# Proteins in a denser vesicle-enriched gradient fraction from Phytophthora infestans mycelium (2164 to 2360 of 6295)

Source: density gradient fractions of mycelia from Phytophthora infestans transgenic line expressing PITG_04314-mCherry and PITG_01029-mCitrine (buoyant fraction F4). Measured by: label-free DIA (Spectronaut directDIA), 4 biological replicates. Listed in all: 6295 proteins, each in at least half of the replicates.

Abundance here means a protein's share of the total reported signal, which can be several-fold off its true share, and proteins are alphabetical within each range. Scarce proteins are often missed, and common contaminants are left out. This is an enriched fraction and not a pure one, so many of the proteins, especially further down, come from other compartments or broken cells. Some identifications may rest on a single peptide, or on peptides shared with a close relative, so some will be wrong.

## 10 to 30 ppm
PITG_00065 (conserved hypothetical protein); PITG_00236 (cyclin-H, putative); PITG_00410 (bystin); PITG_00459 (coatomer subunit zeta-1, putative); PITG_00481 (P-type ATPase (P-ATPase) Superfamily); PITG_00593 (monooxygenase, putative); PITG_00715 (thioredoxin, putative); PITG_00719 (acetyl-coenzyme A synthetase).
PITG_00747 (hydroxymethylglutaryl-CoA lyase, mitochondrial precursor); PITG_00763 (conserved hypothetical protein); PITG_00842 (copine-like protein, putative); PITG_00931 (conserved hypothetical protein); PITG_00978 (conserved hypothetical protein); PITG_01047 (conserved hypothetical protein); PITG_01076 (ATPase AFG2 protein); PITG_01086 (conserved hypothetical protein).
PITG_01127 (conserved hypothetical protein); PITG_01207 (ribosome biogenesis protein NSA2); PITG_01223 (conserved hypothetical protein); PITG_01235 (conserved hypothetical protein); PITG_01314 (ubiquitin-specific protease, putative); PITG_01315 (conserved hypothetical protein); PITG_01354 (conserved hypothetical protein); PITG_01370 (ATP-binding Cassette (ABC) Superfamily).
PITG_01407 (D-isomer specific 2-hydroxyacid dehydrogenase, putative); PITG_01479 (pre-mRNA-splicing factor prp46, putative); PITG_01557 (conserved hypothetical protein); PITG_01606 (conserved hypothetical protein); PITG_01715 (conserved hypothetical protein); PITG_01725 (ribosome biogenesis ATPase RIX7); PITG_01771 (monothiol glutaredoxin-5, mitochondrial precursor); PITG_01775 (protein phosphatase 2C, putative).
PITG_01924 (twinfilin-like protein); PITG_02002 (enhancer of mRNA-decapping protein, putative); PITG_02161 (conserved hypothetical protein); PITG_02192 (glutathione peroxidase 2); PITG_02210 (phenylalanine-4-hydroxylase, henna-like protein); PITG_02260 (C2 domain-containing protein, putative); PITG_02261 (C2 domain-containing protein, putative); PITG_02380 (C2 domain-containing protein, putative).
PITG_02591 (conserved hypothetical protein); PITG_02707 (serine protease family S01A, putative); PITG_02725 (conserved hypothetical protein); PITG_02734 (conserved hypothetical protein); PITG_02769 (conserved hypothetical protein); PITG_02770 (calcineurin-like phosphoesterase, putative); PITG_02827 (ras-like GTP-binding protein); PITG_03166 (vesicle-associated membrane protein, putative).
PITG_03263 (conserved hypothetical protein); PITG_03343 (conserved hypothetical protein); PITG_03373 (cell division protein ftsZ); PITG_03427 (tyrosine aminotransferase, putative); PITG_03481 (conserved hypothetical protein); PITG_03597 (alanyl-tRNA synthetase domain-containing protein 1, putative); PITG_03675 (DEAD/DEAH box RNA helicase, putative); PITG_03789 (conserved hypothetical protein).
PITG_03799 (eukaryotic initiation factor 4E, putative); PITG_03818 (U3 small nucleolar RNA-associated protein, putative); PITG_03821 (conserved hypothetical protein); PITG_03836 (conserved hypothetical protein); PITG_03841 (endomembrane protein 70-like protein, putative); PITG_03850 (conserved hypothetical protein); PITG_04524 (conserved hypothetical protein); PITG_04712 (conserved hypothetical protein).
PITG_04956 (conserved hypothetical protein); PITG_05190 (conserved hypothetical protein); PITG_05211 (ATP-binding Cassette (ABC) Superfamily); PITG_05366 (branchpoint-bridging protein, putative); PITG_05369 (DNA polymerase epsilon subunit, putative); PITG_05404 (conserved hypothetical protein); PITG_05409 (conserved hypothetical protein); PITG_05445 (RNA 3'-terminal phosphate cyclase, putative).
PITG_05587 (protein kinase, putative); PITG_05686 (conserved hypothetical protein); PITG_05688 (splicing factor U2AF 35 kDa subunit); PITG_05854 (conserved hypothetical protein); PITG_06171 (splicing factor 3B subunit 1); PITG_06185 (ADP-ribosylation factor 2); PITG_06514 (calmodulin); PITG_06596 (conserved hypothetical protein).
PITG_06739 (conserved hypothetical protein); PITG_06783 (quinolinate synthetase A protein, putative); PITG_06903 (conserved hypothetical protein); PITG_07171 (calcineurin-like phosphoesterase, putative); PITG_07234 (ligatin, putative); PITG_07292 (hcp beta-lactamase-like protein); PITG_07311 (DEAD/DEAH box RNA helicase, putative); PITG_07715 (ATP-binding Cassette (ABC) Superfamily).
PITG_07744 (DEAD/DEAH box RNA helicase, putative); PITG_07874 (DNA topoisomerase 2); PITG_07896 (sulfatase-like protein); PITG_07988 (sulfatase-like protein); PITG_08019 (conserved hypothetical protein); PITG_08022 (threonine dehydratase, putative); PITG_08139 (conserved hypothetical protein); PITG_08305 (conserved hypothetical protein).
PITG_08328 (ubiquitin-conjugating enzyme E2, putative); PITG_08426 (glycoprotein-N-acetylgalactosamine 3-beta-galactosyltransferase, putative); PITG_08431 (diacylglycerol acyltransferase, putative); PITG_08693 (hook domain-containing protein); PITG_08810 (conserved hypothetical protein); PITG_08926 (adherance factor, putative); PITG_08991 (insulin-degrading-like enzyme, metalloprotease family M16A, putative); PITG_09218 (secreted RxLR effector peptide protein, putative).
PITG_09414 (conserved hypothetical protein); PITG_09536 (phosphoribosylaminoimidazole-succinocarboxamide synthase); PITG_09703 (unc-45 family protein); PITG_09786 (conserved hypothetical protein); PITG_09942 (DEAD/DEAH box RNA helicase, putative); PITG_10015 (glutamate-rich WD repeat-containing protein); PITG_10029 (hypothetical protein); PITG_10089 (NAD-dependent epimerase/dehydratase, putative).
PITG_10663 (Multidrug/Oligosaccharidyl-lipid/Polysaccharide (MOP) Flippase Superfamily); PITG_10980 (phosphatidylinositol-4-phosphate-5-kinase (Pi-PIPK-D2)); PITG_11009 (conserved hypothetical protein); PITG_11023 (conserved hypothetical protein); PITG_11193 (conserved hypothetical protein); PITG_11365 (conserved hypothetical protein); PITG_11413 (conserved hypothetical protein); PITG_11537 (mannosyl-oligosaccharide alpha-1,2-mannosidase, putative).
PITG_11563 (conserved hypothetical protein); PITG_11587 (inositol-3,4-bisphosphate 4-phosphatase, putative); PITG_11796 (digestive organ expansion factor); PITG_12041 (cysteine protease family C01A, putative); PITG_12105 (N-terminal kinase-like protein); PITG_12152 (ribonuclease HII); PITG_12165 (DEAD/DEAH box RNA helicase, putative); PITG_12295 (copine, putative).
PITG_12428 (conserved hypothetical protein); PITG_12499 (conserved hypothetical protein); PITG_12540 (gephyrin-like protein); PITG_12626 (Crinkler (CRN) family protein); PITG_12695 (conserved hypothetical protein); PITG_12960 (conserved hypothetical protein); PITG_13296 (aldose 1-epimerase, putative); PITG_13395 (P-type ATPase (P-ATPase) Superfamily).
PITG_13527 (conserved hypothetical protein); PITG_13588 (conserved hypothetical protein); PITG_13635 (choline transporter-like protein); PITG_13669 (serine/threonine protein kinase); PITG_13677 (phosphatidylinositol-4-phosphate-5-kinase (PIPK-D7/GPCR-PIPK)); PITG_14047 (conserved hypothetical protein); PITG_14055 (alcohol dehydrogenase, putative); PITG_14634 (1-(5-phosphoribosyl)-5-).
PITG_14722 (12-oxophytodienoate reductase, putative); PITG_14855 (conserved hypothetical protein); PITG_14921 (conserved hypothetical protein); PITG_14924 (conserved hypothetical protein); PITG_15150 (chaperone clpB); PITG_15278 (secreted RxLR effector peptide protein, putative); PITG_15505 (DNA polymerase epsilon catalytic subunit, putative); PITG_15818 (conserved hypothetical protein).
PITG_15844 (conserved hypothetical protein); PITG_15929 (paladin-like protein); PITG_15961 (conserved hypothetical protein); PITG_16043 (conserved hypothetical protein); PITG_16116 (conserved hypothetical protein); PITG_16333 (ATP-dependent hsl protease ATP-binding subunit hslU, putative); PITG_16385 (conserved hypothetical protein); PITG_16490 (conserved hypothetical protein).
PITG_16660 (conserved hypothetical protein); PITG_16814 (conserved hypothetical protein); PITG_17012 (conserved hypothetical protein); PITG_17129 (copper-transporting ATPase, putative); PITG_17156 (conserved hypothetical protein); PITG_17258 (conserved hypothetical protein); PITG_17273 (conserved hypothetical protein); PITG_17316 (secreted RxLR effector peptide protein, putative).
PITG_17345 (conserved hypothetical protein); PITG_17455 (vacuolar protein sorting-associating protein, putative); PITG_17495 (protein kinase, putative); PITG_17663 (conserved hypothetical protein); PITG_18001 (ubiquitin, putative); PITG_18416 (conserved hypothetical protein); PITG_18417 (conserved hypothetical protein); PITG_18543 (conserved hypothetical protein).
PITG_18554 (Crinkler (CRN) family protein); PITG_18798 (conserved hypothetical protein); PITG_18962 (DNA repair protein, putative); PITG_19004 (conserved hypothetical protein); PITG_19111 (conserved hypothetical protein); PITG_19280 (ribosome biogenesis protein RLP24); PITG_19532 (cleavage and polyadenylation specificity factor subunit, putative); PITG_19547 (phosphatidylserine decarboxylase, putative).
PITG_19606 (conserved hypothetical protein); PITG_19690 (conserved hypothetical protein); PITG_19860 (conserved hypothetical protein); PITG_19864 (conserved hypothetical protein); PITG_19875 (phosphoinositide 3-kinase regulatory subunit); PITG_19886 (sphingosine kinase, putative); PITG_19964 (conserved hypothetical protein); PITG_20755 (conserved hypothetical protein).
PITG_20831 (conserved hypothetical protein); PITG_21000 (conserved hypothetical protein); PITG_21219 (conserved hypothetical protein); PITG_22865 (propionyl coenzyme A carboxylase (Pi-PCC1)); PITG_22958 (conserved hypothetical protein).